Title: SCAP (Sterol regulatory element-binding protein cleavage-activating protein) in Homo sapiens

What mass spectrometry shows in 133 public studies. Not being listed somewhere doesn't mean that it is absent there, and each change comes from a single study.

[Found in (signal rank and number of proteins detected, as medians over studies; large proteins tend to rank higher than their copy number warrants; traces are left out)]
D283 Med cells  no. 1500 of 9600 (1 study)
induced hepatocytes  no. 2500 of 5900 (1 study)
granulosa cells  no. 2400 of 5200 (2 studies, 2100 to 2700)
hESC-derived organoids  no. 2900 of 7200 (1 study)
dentate gyrus  no. 2500 of 4900 (1 study)
iPSC-derived retinal pigment epithelium  no. 3300 of 7600 (1 study)
IMR-90 cells  no. 3400 of 7500 (1 study)
adrenal gland  no. 3100 of 6300 (1 study)
hepatocytes  no. 3100 of 5200 (1 study)
proximal tubular epithelial cells  no. 3500 of 6400 (1 study)
cultured cancer cells  no. 4000 of 8300 (1 study)
pancreas  no. 3600 of 6400 (1 study)
CD4+ T cells  no. 4000 of 7700 (1 study)
Merkel cell carcinoma xenograft tumor (Homo sapiens with Mus musculus)  no. 4800 of 11000 (1 study)
A375R cells  no. 3500 of 5600 (1 study)
fibroblasts (Homo sapiens with Human betaherpesvirus 5)  no. 3900 of 6900 (1 study)
HL-60 cells  no. 3600 of 5700 (1 study)
Flp-In T-REx 293 cells  no. 4300 of 8300 (1 study)
MCF10A cells  no. 3800 of 6300 (1 study)
MM6 cells  no. 3700 of 5900 (1 study)
OV231 cells  no. 4100 of 7200 (1 study)
iPSC-derived neurons  no. 4000 of 6900 (3 studies, 4000 to 4100)
LNCaP AI cells  no. 4000 of 6700 (1 study)
Huh7 cells (Homo sapiens with MERS coronavirus)  no. 4100 of 6900 (1 study)
Huh7 cells (Homo sapiens with SARS coronavirus)  no. 4000 of 6500 (1 study)
colon organoids  no. 4200 of 6800 (1 study)
LS180 cells  no. 5300 of 11000 (1 study)
KG-1a cells  no. 3900 of 6000 (1 study)
ovarian tumor  no. 4800 of 8900 (1 study)
embryoid bodies  no. 5000 of 9500 (1 study)
U-937 cells  no. 3900 of 5800 (1 study)
THP-1 cells  no. 4000 of 6100 (1 study)
HepG2 cells  no. 4600 of 8000 (6 studies, 2700 to 5900)
cancer cell lines  no. 4200 of 6600 (1 study)
KG-1 cells  no. 4000 of 6000 (1 study)
induced neurons  no. 4500 of 7600 (3 studies, 3400 to 5200)
Kasumi-1 cells  no. 4000 of 5900 (1 study)
OCI-AML3 cells  no. 4000 of 6000 (1 study)
soleus muscle  no. 4000 of 5800 (1 study)
OCI-AML2 cells  no. 4100 of 6100 (1 study)
K562 cells  no. 4500 of 7500 (8 studies, middle half 4300 to 4900)
SKM-1 cells  no. 4100 of 6000 (1 study)
iPSC-derived neural cells  no. 4800 of 8300 (1 study)
iPSC-derived cardiomyocytes  no. 5500 of 11000 (1 study)
PLB-985 cells  no. 4100 of 5900 (1 study)
HT-1080 cells  no. 4900 of 8500 (2 studies, 4200 to 5600)
HEL92.1.7 cells  no. 4100 of 5800 (1 study)
SET-2 cells  no. 4100 of 5900 (1 study)
Mono-Mac-6 cells  no. 4100 of 6000 (1 study)
cervical squamous cell carcinoma cells  no. 4300 of 6300 (1 study)
N/TERT-1 keratinocytes  no. 4400 of 6900 (1 study)
NALM-6 cells  no. 4900 of 8100 (1 study)
induced pluripotent stem cells  no. 4800 of 7800 (9 studies, middle half 4400 to 4900)
Huh7 cells  no. 5400 of 9800 (3 studies, 4200 to 6700)
fibroblasts  no. 4600 of 7200 (2 studies, 4500 to 4700)
embryonic stem cells  no. 5100 of 9000 (3 studies, 3700 to 6000)
OVCAR-3 cells  no. 5100 of 8700 (2 studies, 4600 to 5600)
prostate cancer cells  no. 5000 of 8400 (2 studies, 3400 to 6600)
A549 cells (Homo sapiens with Influenza A virus)  no. 5200 of 8800 (2 studies, 4900 to 5400)
PSN1 cells  no. 5200 of 8900 (1 study)
U2OS cells  no. 5000 of 8000 (5 studies, 4000 to 5600)
KBM-7 cells  no. 4900 of 7500 (1 study)
PC-3 cells  no. 5200 of 8300 (2 studies, 4700 to 5600)
GAMG cells  no. 4900 of 7400 (1 study)
A549 cells  no. 5200 of 8200 (3 studies, 1500 to 5600)
MEL202 R625G-DEG cells  no. 5100 of 7900 (1 study)
1321N1 cells  no. 6000 of 11000 (1 study)
HEK293 cells  no. 5200 of 8200 (7 studies, 4900 to 5700)
WM239A cells  no. 4900 of 7100 (1 study)
SH-SY5Y cells  no. 5600 of 9400 (3 studies, 4500 to 6000)
HAP1 cells  no. 5400 of 8500 (3 studies, 2900 to 5600)
MCF7 cells  no. 5400 of 8400 (4 studies, 5100 to 5600)
JJN-3 cells  no. 5500 of 8400 (1 study)
iPSC-derived neuronal cells  no. 5200 of 7600 (1 study)
HEK293T cells  no. 5400 of 7800 (5 studies, 2100 to 6800)
SK-MEL-147 cells  no. 5500 of 8000 (1 study)
MDA-MB-231 cells  no. 6000 of 9500 (2 studies, 5400 to 6700)
LPS141 cells  no. 5700 of 8200 (1 study)
LNCaP cells  no. 5900 of 8800 (1 study)
prefrontal cortex  no. 5900 of 8500 (1 study)
T-REx-293 cells  no. 6200 of 8900 (1 study)
HT-29 cells  no. 6400 of 9400 (2 studies, 6200 to 6600)
SK-MEL-28 cells  no. 7200 of 11000 (1 study)
HCT116 cells  no. 7300 of 11000 (1 study)
MDA-MB-468 cells  no. 7500 of 11000 (1 study)

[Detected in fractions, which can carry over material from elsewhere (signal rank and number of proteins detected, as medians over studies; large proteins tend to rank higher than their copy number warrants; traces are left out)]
HEK293T cells, REEP5-positive ER membrane vesicles  no. 750 of 3700 (1 study)

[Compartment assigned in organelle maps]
endoplasmic reticulum  U2OS cells, liver, SGBS adipocytes, THP-1 cells, iNeurons

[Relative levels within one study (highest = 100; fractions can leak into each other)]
fractions of neural stem cells: nucleus 100, whole 60, cytosol 42
fractions of HEK293T cells: REEP5-positive ER membrane vesicles 100, microsomes 33, whole 28

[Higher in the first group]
22Rv1 prostate cancer cells vs benign RWPE-1 cells, both in MEM [human 22Rv1 prostate cancer cells vs human RWPE-1 benign prostate epithelial cells]: 2.4-fold (n=3)
adrenocortical tumour vs normal adrenal tissue [adrenal gland tissue from children]: 2.1-fold (n=32)
osteogenic induction for 14 days vs growth medium (day 0), mock control cells [human ASC/TERT1 adipose-derived mesenchymal stem cells carrying an empty vector]: 2.5-fold (n=3)
EBV infection (2 days) vs uninfected [primary B cells isolated from human peripheral blood and cultured]: 1.5-fold (n=3)
EBV infection (4 days) vs uninfected [primary B cells isolated from human peripheral blood and cultured]: 1.4-fold (n=3)
triple-negative breast tumor vs matched adjacent non-tumor tissue [surgically resected breast tissue from patients with triple-negative breast cancer]: 1.9-fold (n=9)
alpha variant SARS-CoV-2 (7 days) vs not infected [human Calu-3 lung adenocarcinoma cells]: 1.3-fold (n=3)
Torin plus ATR inhibitor vs Torin alone [cultured human cells (FamC set)]: 1.4-fold (n=4)
rosiglitazone vs solvent control [adipocytes differentiated in culture from stromal vascular fraction cells of human subcutaneous adipose tissue]: 1.6-fold (n=7)
HCMV infection (72 h) vs mock, in ZAP knockout cells [human HFF-1 foreskin fibroblasts]: quantified only in KO HCMV 72h (n=4)
day 8 vs day 0 of neuronal differentiation [H9 human embryonic stem cells differentiating into induced neurons by NGN2 induction]: 1.3-fold (n=2)
day 4 of differentiation vs day 0 iPSCs [human Ff-I01 iPSCs differentiated into hepatocyte-like cells in 2D culture]: 1.8-fold (n=2)
day 7 of differentiation vs day 0 iPSCs [human Ff-I01 iPSCs differentiated into hepatocyte-like cells in 2D culture]: 2.1-fold (n=3)
day 9 of differentiation vs day 0 iPSCs [human Ff-I01 iPSCs differentiated into hepatocyte-like cells in 2D culture]: 2.2-fold (n=3)
day 11 of differentiation vs day 0 iPSCs [human Ff-I01 iPSCs differentiated into hepatocyte-like cells in 2D culture]: 3.4-fold (n=3); this study has 3 more such comparisons
ATP6V1E1 knockdown vs non-targeting control [lysosomes isolated by Lyso-IP from human K562 CRISPRi cells (total lysosomal extract)]: 2.1-fold (n=3)
LNCaP prostate cancer cells vs benign RWPE-1 cells, both in MEM [human LNCaP prostate cancer cells vs human RWPE-1 benign prostate epithelial cells]: 1.6-fold (n=3)
10 nM R1881 vs ethanol vehicle [human LNCaP cells grown in charcoal-stripped serum medium]: 2.8-fold (n=3)
5 uM brequinar (24 h) vs DMSO [human PaTu-8988T pancreatic cancer cells]: 1.4-fold (n=3)
PC3 prostate cancer cells vs benign RWPE-1 cells, both in MEM [human PC3 prostate cancer cells vs human RWPE-1 benign prostate epithelial cells]: 2.6-fold (n=3)
day 18 vs day 0 of neuronal induction, 2D culture [human ReNcell neural stem cells differentiated into neurons]: 1.6-fold (n=2)
day 3 vs day 0 of neuronal induction, 3D culture [human ReNcell neural stem cells differentiated into neurons]: 1.4-fold (n=2)
day 8 vs day 0 of neuronal induction, 3D culture [human ReNcell neural stem cells differentiated into neurons]: 1.5-fold (n=2)
day 18 vs day 0 of neuronal induction, 3D culture [human ReNcell neural stem cells differentiated into neurons]: 1.9-fold (n=2)
differentiated vs undifferentiated, wild type [human SH-SY5Y neuroblastoma cells]: 1.6-fold (n=3)
2% DMSO vs N2B27 medium without DMSO [human naive pluripotent stem cells differentiated in 2D culture toward trophectoderm]: 1.8-fold

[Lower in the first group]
CR-1-31-B (10 nM, 36 h) vs DMSO [human A375 melanoma cells]: 1.6-fold (n=4)
CR-1-31-B (10 nM, 36 h) vs DMSO [BRAF-inhibitor-resistant human A375R melanoma cells selected with PLX4032]: 1.6-fold (n=4)
polychromatophilic stage vs late basophilic stage [FACS-sorted erythroid cells from in vitro differentiation of human CD34+ hematopoietic stem and progenitor cells]: 1.6-fold (n=4)
SDHA knockout vs control [human HEK293 cells]: 1.8-fold (n=3)
hypoxia (1% O2, 1 week) vs normoxia (21% O2) [human HEK293 wild-type cells]: 1.6-fold (n=3)
DMAG-17 (3 days) vs untreated [proliferative early-passage human IMR90 lung fibroblasts]: 2.6-fold (n=3)
iPSC-derived endothelial cells (day 21) vs undifferentiated iPSCs [human iPSC-derived endothelial cells vs human induced pluripotent stem cells]: 3.2-fold (n=3)
day 17 of differentiation vs day 0 [human induced pluripotent stem cells differentiated into keratinocytes in culture]: 1.6-fold (n=5)
STARD7 shRNA knockdown vs control shRNA [human MCF7 breast cancer cells]: 1.6-fold (n=3)
5 uM brequinar (7 days) vs DMSO [human PaTu-8902 pancreatic cancer cells]: 1.6-fold (n=3)
10 µM TBBPA vs DMSO (8 days) [in vitro differentiated human SGBS adipocytes]: 1.9-fold (n=4)
10 µM TCBPA vs DMSO (8 days) [in vitro differentiated human SGBS adipocytes]: 1.5-fold (n=4)

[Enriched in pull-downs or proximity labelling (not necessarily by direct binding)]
ER-tag anti-HA IP vs control-tag IP [human HEK293T cells expressing EMC3-mScarlet epitope-tag constructs]: quantified only in ER IP (n=3)
TurboID-TMEM120A vs TurboID-NES [streptavidin pull-downs from ER membrane fractions of human HEK293T cells treated with oleic acid]: 8-fold (n=3)

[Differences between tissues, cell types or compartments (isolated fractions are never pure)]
membrane/organelle fraction vs cytosol, resting cells [Homo sapiens CD4+ T cells]: 5.1-fold higher (n=3)
MoVes vs small EVs [extracellular vesicles from human MDA-MB-231 breast cancer cells]: 7.7-fold higher (n=3)
nucleus vs cytosol [human neural stem cells]: 2.1-fold higher (n=4)

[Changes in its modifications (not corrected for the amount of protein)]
S448 phosphorylation (A0A0A0MTG6): DYRK1A(WT)-SFB overexpression vs parental [human RPE-1 retinal pigment epithelial cells]: 1.4-fold higher (n=4)
S448 phosphorylation (A0A0A0MTG6): kinase-dead DYRK1A(K188R)-SFB vs wild-type DYRK1A-SFB overexpression [human RPE-1 retinal pigment epithelial cells]: 1.3-fold lower (n=4)
S822 phosphorylation (Q12770): 10% serum (10 min) vs untreated [human HaCaT cells]: 1.5-fold higher (n=4)
S822 phosphorylation (Q12770): activation for 18 h vs unstimulated [human Jurkat T cells]: 1.7-fold higher (n=3)
S838 phosphorylation (Q12770): 30 min anti-IgM stimulation vs unstimulated, both with DMSO solvent [human BL-2 Burkitt lymphoma cells]: 1.5-fold lower (n=2)
S838 phosphorylation (Q12770): okadaic acid vs untreated [human retinal pigment epithelial cells]: 1.3-fold lower (n=3)
S851 phosphorylation (Q12770): mavacamten vs DMSO control [human cardiac organoids derived from pluripotent stem cells in culture]: 2.9-fold higher (n=4)
S904 phosphorylation (Q12770): 10% serum (10 min) vs untreated [human BT-474 cells]: 11-fold lower (n=4)
S904 phosphorylation (Q12770): additional 10% serum (10 min) vs untreated [human SU-DHL-4 cells]: 5.5-fold higher (n=4)
S937 phosphorylation (Q12770): 10% serum (10 min) vs untreated [human cardiac myocytes (HCM) in culture]: 34-fold lower (n=4)
S937 phosphorylation (Q12770): 10% serum (10 min) vs untreated [human ML-1 cells]: 16-fold lower (n=4)